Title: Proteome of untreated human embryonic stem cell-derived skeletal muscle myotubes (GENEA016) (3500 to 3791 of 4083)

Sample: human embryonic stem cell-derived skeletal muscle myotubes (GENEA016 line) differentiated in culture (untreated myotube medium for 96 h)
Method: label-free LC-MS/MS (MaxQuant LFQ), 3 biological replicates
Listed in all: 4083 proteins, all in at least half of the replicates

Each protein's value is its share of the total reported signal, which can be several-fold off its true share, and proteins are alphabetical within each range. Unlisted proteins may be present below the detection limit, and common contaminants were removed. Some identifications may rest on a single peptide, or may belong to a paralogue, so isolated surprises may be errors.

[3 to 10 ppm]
ABL1/ABL2 (Tyrosine-protein kinase ABL1); ABLIM3 (Actin-binding LIM protein 3); ACOT11 (Acyl-coenzyme A thioesterase 11); AFAP1 (Actin filament-associated protein 1); AGO2 (Protein argonaute-2); AGPAT3 (1-acyl-sn-glycerol-3-phosphate acyltransferase gamma); AHDC1 (Transcription factor Gibbin); AKAP8L (A-kinase anchor protein 8-like); ANAPC4 (Anaphase-promoting complex subunit 4); ANK3 (Ankyrin-3); ANKHD1 (Ankyrin repeat and KH domain-containing protein 1); AP1G2 (AP-1 complex subunit gamma-like 2); AP5B1 (AP-5 complex subunit beta-1); APOOL (MICOS complex subunit MIC27); ARHGAP10 (Rho GTPase-activating protein 10); ARHGAP6 (Rho GTPase-activating protein 6); ARID2 (AT-rich interactive domain-containing protein 2); ARID3A/ARID3C (AT-rich interactive domain-containing protein 3A); ASAP1 (Arf-GAP with SH3 domain, ANK repeat and PH domain-containing protein 1); ASPSCR1 (Tether containing UBX domain for GLUT4); B3GALT6 (Beta-1,3-galactosyltransferase 6); B3GLCT (Beta-1,3-glucosyltransferase); B9D1 (B9 domain-containing protein 1).
BAIAP2 (BAR/IMD domain-containing adapter protein 2); BCKDHB (2-oxoisovalerate dehydrogenase subunit beta, mitochondrial); BCR (Breakpoint cluster region protein); BORCS6 (BLOC-1-related complex subunit 6); BPTF (Nucleosome-remodeling factor subunit BPTF); BTD (Biotinidase); C16orf96 (Uncharacterized protein C16orf96); C1QL4 (Complement C1q-like protein 4); CACNA1S/CACNA1D/CACNA1F/… (Voltage-dependent L-type calcium channel subunit alpha-1S); CAPN5 (Calpain-5); CAPRIN1 (Caprin-1); CARMIL1 (F-actin-uncapping protein LRRC16A); CARNMT1 (Carnosine N-methyltransferase); CARNS1 (Carnosine synthase 1); CASP2 (Caspase-2); CCDC127 (Coiled-coil domain-containing protein 127); CCDC141 (Coiled-coil domain-containing protein 141); CCDC86 (Coiled-coil domain-containing protein 86); CCDC92 (Coiled-coil domain-containing protein 92); CDC27 (Cell division cycle protein 27 homolog); CDK16/CDK14 (Cyclin-dependent kinase 16); CDV3 (Protein CDV3 homolog); CHD8 (Chromodomain-helicase-DNA-binding protein 8).
CHTOP (Chromatin target of PRMT1 protein); CIRBP (Cold-inducible RNA-binding protein); CLCN6 (H(+)/Cl(-) exchange transporter 6); CNNM3 (Metal transporter CNNM3); COG3 (Conserved oligomeric Golgi complex subunit 3); COMMD8 (COMM domain-containing protein 8); COQ5 (2-methoxy-6-polyprenyl-1,4-benzoquinol methylase, mitochondrial); CPEB4 (Cytoplasmic polyadenylation element-binding protein 4); CPNE2 (Copine-2); CTNNA2 (Catenin alpha-2); CTSZ (Cathepsin Z); DCAF1 (DDB1- and CUL4-associated factor 1); DCAF13 (DDB1- and CUL4-associated factor 13); DCAF6 (DDB1- and CUL4-associated factor 6); DDX28 (Probable ATP-dependent RNA helicase DDX28); DGKZ (Diacylglycerol kinase zeta); DGLUCY (D-glutamate cyclase, mitochondrial); DHRS1 (Dehydrogenase/reductase SDR family member 1); DIDO1 (Death-inducer obliterator 1); DMAC2 (Distal membrane-arm assembly complex protein 2); DOCK1 (Dedicator of cytokinesis protein 1); DOCK6 (Dedicator of cytokinesis protein 6); DOK3 (Docking protein 3).
DPH1 (2-(3-amino-3-carboxypropyl)histidine synthase subunit 1); DUS3L (tRNA-dihydrouridine(47) synthase [NAD(P)(+)]-like); EDF1 (Endothelial differentiation-related factor 1); EFCAB14 (EF-hand calcium-binding domain-containing protein 14); EI24 (Etoposide-induced protein 2.4 homolog); EIF1 (Eukaryotic translation initiation factor 1); EIF6 (Eukaryotic translation initiation factor 6); EMG1 (Ribosomal RNA small subunit methyltransferase NEP1); EP300 (Histone acetyltransferase p300); EP400 (E1A-binding protein p400); EPS8L2 (Epidermal growth factor receptor kinase substrate 8-like protein 2); EXOC3 (Exocyst complex component 3); FARS2 (Phenylalanine--tRNA ligase, mitochondrial); FBXO7 (F-box only protein 7); FHIP2A (FHF complex subunit HOOK interacting protein 2A); FIBP (Acidic fibroblast growth factor intracellular-binding protein); FLCN (Folliculin); FLRT3 (Leucine-rich repeat transmembrane protein FLRT3); FMNL1 (Formin-like protein 1); FNBP1L (Formin-binding protein 1-like); GLT8D1 (Glycosyltransferase 8 domain-containing protein 1); GNAI3 (Guanine nucleotide-binding protein G(i) subunit alpha-3); GNB1L (Guanine nucleotide-binding protein subunit beta-like protein 1).
GNL3L (Guanine nucleotide-binding protein-like 3-like protein); GOLGA2 (Golgin subfamily A member 2); GRAMD1A (Protein Aster-A); GSK3A (Glycogen synthase kinase-3 alpha); GTF2F2 (General transcription factor IIF subunit 2); GUF1 (Translation factor GUF1, mitochondrial); HDAC4/HDAC5 (Histone deacetylase 4); HEATR5A (HEAT repeat-containing protein 5A); HEATR6 (HEAT repeat-containing protein 6); HECTD3 (E3 ubiquitin-protein ligase HECTD3); HPS5 (BLOC-2 complex member HPS5); HRC (Sarcoplasmic reticulum histidine-rich calcium-binding protein); HSD17B11 (Estradiol 17-beta-dehydrogenase 11); HSPB2 (Heat shock protein beta-2); IBA57 (Iron-sulfur cluster assembly factor IBA57, mitochondrial); IL17B (Interleukin-17B); INTS11 (Integrator complex subunit 11); INTS4 (Integrator complex subunit 4); INTS9 (Integrator complex subunit 9); IP6K1 (Inositol hexakisphosphate kinase 1); IRAK4 (Interleukin-1 receptor-associated kinase 4); IRF2BPL/IRF2BP2 (Probable E3 ubiquitin-protein ligase IRF2BPL); IRS1 (Insulin receptor substrate 1).
ITGB1BP2 (Integrin beta-1-binding protein 2); KATNA1 (Katanin p60 ATPase-containing subunit A1); KDSR (3-ketodihydrosphingosine reductase); KEAP1 (Kelch-like ECH-associated protein 1); KHNYN (Protein KHNYN); KIF3A (Kinesin-like protein KIF3A); KIF3B (Kinesin-like protein KIF3B); KIRREL1 (Kin of IRRE-like protein 1); L2HGDH (L-2-hydroxyglutarate dehydrogenase, mitochondrial); L3HYPDH (Trans-3-hydroxy-L-proline dehydratase); LACTB2 (Endoribonuclease LACTB2); LAD1 (Ladinin-1); LRCH4 (Leucine-rich repeat and calponin homology domain-containing protein 4); LRRC15 (Leucine-rich repeat-containing protein 15); LSG1 (Large subunit GTPase 1 homolog); LTV1 (Protein LTV1 homolog); MAK16 (Protein MAK16 homolog); MALT1 (Mucosa-associated lymphoid tissue lymphoma translocation protein 1); MAOA (Amine oxidase [flavin-containing] A); MAPKAP1 (Target of rapamycin complex 2 subunit MAPKAP1); MARK3/MARK1 (MAP/microtubule affinity-regulating kinase 3); MCL1 (Induced myeloid leukemia cell differentiation protein Mcl-1); MED12 (Mediator of RNA polymerase II transcription subunit 12).
MED20 (Mediator of RNA polymerase II transcription subunit 20); MED24 (Mediator of RNA polymerase II transcription subunit 24); METTL16 (RNA N(6)-adenosine-methyltransferase METTL16); MEX3B/MEX3C/MEX3A (RNA-binding protein MEX3B); MFF (Mitochondrial fission factor); MICAL2 ([F-actin]-monooxygenase MICAL2); MIOS (GATOR2 complex protein MIOS); MON1B (Vacuolar fusion protein MON1 homolog B); MORF4L2 (Mortality factor 4-like protein 2); MPHOSPH10 (U3 small nucleolar ribonucleoprotein protein MPP10); MPP1 (55 kDa erythrocyte membrane protein); MRPL1 (Large ribosomal subunit protein uL1m); MSH3 (DNA mismatch repair protein Msh3); MTMR2 (Phosphatidylinositol-3,5-bisphosphate 3-phosphatase MTMR2); MTSS2 (Protein MTSS 2); MYO18B (Unconventional myosin-XVIIIb); NBEA (Neurobeachin); NCAPG (Condensin complex subunit 3); NCBP3 (Nuclear cap-binding protein subunit 3); NCK1 (SH2/SH3 adapter protein NCK1); NDRG2 (Protein NDRG2); NDUFA2 (NADH dehydrogenase [ubiquinone] 1 alpha subcomplex subunit 2); NDUFS4 (NADH dehydrogenase [ubiquinone] iron-sulfur protein 4, mitochondrial).
NIPBL (Nipped-B-like protein); NLRX1 (NLR family member X1); NME7 (Nucleoside diphosphate kinase homolog 7); NOB1 (RNA-binding protein NOB1); NPR2 (Atrial natriuretic peptide receptor 2); NSA2 (Ribosome biogenesis protein NSA2 homolog); NT5DC3 (5'-nucleotidase domain-containing protein 3); NUCB1 (Nucleobindin-1); NUP43 (Nucleoporin Nup43); NXF1 (Nuclear RNA export factor 1); NXN (Nucleoredoxin); OARD1 (ADP-ribose glycohydrolase OARD1); OSGEP (tRNA N6-adenosine threonylcarbamoyltransferase); OSTM1 (Osteopetrosis-associated transmembrane protein 1); OTULIN (Ubiquitin thioesterase otulin); PAK1 (Serine/threonine-protein kinase PAK 1); PALM (Paralemmin-1); PALM2AKAP2 (PALM2-AKAP2 fusion protein); PARD3 (Partitioning defective 3 homolog); PARN (Poly(A)-specific ribonuclease PARN); PARS2 (Probable proline--tRNA ligase, mitochondrial); PDCD2L (Programmed cell death protein 2-like); PDSS2 (All trans-polyprenyl-diphosphate synthase PDSS2).
PHF6 (PHD finger protein 6); PHKB (Phosphorylase b kinase regulatory subunit beta); PLCG1 (1-phosphatidylinositol 4,5-bisphosphate phosphodiesterase gamma-1); PLEKHA5 (Pleckstrin homology domain-containing family A member 5); PNPLA6 (Patatin-like phospholipase domain-containing protein 6); POLB (DNA polymerase beta); POLD2 (DNA polymerase delta subunit 2); POLR1F (DNA-directed RNA polymerase I subunit RPA43); POLR2I (DNA-directed RNA polymerase II subunit RPB9); POMK (Protein O-mannose kinase); POP7 (Ribonuclease P protein subunit p20); PPIH (Peptidyl-prolyl cis-trans isomerase H); PPM1E (Protein phosphatase 1E); PPP2R5E (Serine/threonine-protein phosphatase 2A 56 kDa regulatory subunit epsilon isoform); PPP4R3A/PPP4R3B (Serine/threonine-protein phosphatase 4 regulatory subunit 3A); PRKAA2 (5'-AMP-activated protein kinase catalytic subunit alpha-2); PRNP (Major prion protein); PRPF38B (Pre-mRNA-splicing factor 38B); PRRC2B (Protein PRRC2B); PRUNE2 (Protein prune homolog 2); PTPRA (Receptor-type tyrosine-protein phosphatase alpha); PXK (PX domain-containing protein kinase-like protein); PXMP2 (Peroxisomal membrane protein 2).
RAB9A (Ras-related protein Rab-9A); RABEP2 (Rab GTPase-binding effector protein 2); RACGAP1 (Rac GTPase-activating protein 1); RAMAC (RNA guanine-N7 methyltransferase activating subunit); RANBP10 (Ran-binding protein 10); RANBP9 (Ran-binding protein 9); RBM15B (Putative RNA-binding protein 15B); RCL1 (RNA 3'-terminal phosphate cyclase-like protein); RETREG3 (Reticulophagy regulator 3); RFC4 (Replication factor C subunit 4); RFX1/RFX2 (MHC class II regulatory factor RFX1); RILPL1 (RILP-like protein 1); RIOX2 (Ribosomal oxygenase 2); RNF123 (E3 ubiquitin-protein ligase RNF123); RNF214 (RING finger protein 214); ROR2 (Tyrosine-protein kinase transmembrane receptor ROR2); RPRD2 (Regulation of nuclear pre-mRNA domain-containing protein 2); RUSF1 (RUS family member 1); SAMD4A (Protein Smaug homolog 1); SAP130 (Histone deacetylase complex subunit SAP130); SENP3 (Sentrin-specific protease 3); SEZ6L2 (Seizure 6-like protein 2); SFSWAP (Splicing factor, suppressor of white-apricot homolog).
SH2D4A (SH2 domain-containing protein 4A); SH3BP2 (SH3 domain-binding protein 2); SIPA1 (Signal-induced proliferation-associated protein 1); SIX4 (Homeobox protein SIX4); SLC12A9 (Solute carrier family 12 member 9); SLC4A1AP (Kanadaptin); SMG1 (Serine/threonine-protein kinase SMG1); SMIM11 (Small integral membrane protein 11); SMN1 (Survival motor neuron protein); SNTB2/SNTA1 (Beta-2-syntrophin); SRGAP1 (SLIT-ROBO Rho GTPase-activating protein 1); SRPK1 (SRSF protein kinase 1); SRPX2 (Sushi repeat-containing protein SRPX2); STXBP1 (Syntaxin-binding protein 1); STXBP5 (Syntaxin-binding protein 5); STYXL2 (Serine/threonine/tyrosine-interacting-like protein 2); SUGP2 (SURP and G-patch domain-containing protein 2); SUMO1 (Small ubiquitin-related modifier 1); SUOX (Sulfite oxidase, mitochondrial); SUZ12 (Polycomb protein SUZ12); SYVN1 (E3 ubiquitin-protein ligase synoviolin); SZT2 (KICSTOR complex protein SZT2); TAB1 (TGF-beta-activated kinase 1 and MAP3K7-binding protein 1).
TAB2 (TGF-beta-activated kinase 1 and MAP3K7-binding protein 2); TASOR (Protein TASOR); TBCEL (Tubulin-specific chaperone cofactor E-like protein); THBS3 (Thrombospondin-3); TMEM132A (Transmembrane protein 132A); TMEM59 (Transmembrane protein 59); TMT1A (Thiol S-methyltransferase TMT1A); TRAF2 (TNF receptor-associated factor 2); TRPT1 (tRNA 2'-phosphotransferase 1); TTC19 (Tetratricopeptide repeat protein 19, mitochondrial); TTC27 (Tetratricopeptide repeat protein 27); TTC28 (Tetratricopeptide repeat protein 28); TUT7 (Terminal uridylyltransferase 7); UBAP1 (Ubiquitin-associated protein 1); UBL7 (Ubiquitin-like protein 7); UBTF (Nucleolar transcription factor 1); UQCC6 (Ubiquinol-cytochrome c reductase complex assembly factor 6); URB2 (Unhealthy ribosome biogenesis protein 2 homolog); USP28 (Ubiquitin carboxyl-terminal hydrolase 28); USP4 (Ubiquitin carboxyl-terminal hydrolase 4); USP48 (Ubiquitin carboxyl-terminal hydrolase 48); VPS13A (Intermembrane lipid transfer protein VPS13A); VPS37A (Vacuolar protein sorting-associated protein 37A).
WDR11 (WD repeat-containing protein 11); WDR46 (WD repeat-containing protein 46); WDR75 (WD repeat-containing protein 75); WDR81 (WD repeat-containing protein 81); XAB2 (Pre-mRNA-splicing factor SYF1); XRCC4 (DNA repair protein XRCC4); YIF1B (Protein YIF1B); YTHDF3 (YTH domain-containing family protein 3); ZBTB20 (Zinc finger and BTB domain-containing protein 20); ZC3H4 (Zinc finger CCCH domain-containing protein 4); ZDHHC20 (Palmitoyltransferase ZDHHC20); ZEB2/ZEB1 (Zinc finger E-box-binding homeobox 2); ZNF24 (Zinc finger protein 24); ZNF326 (DBIRD complex subunit ZNF326); ZNF384/ZNF362 (Zinc finger protein 384); ZNF451 (E3 SUMO-protein ligase ZNF451).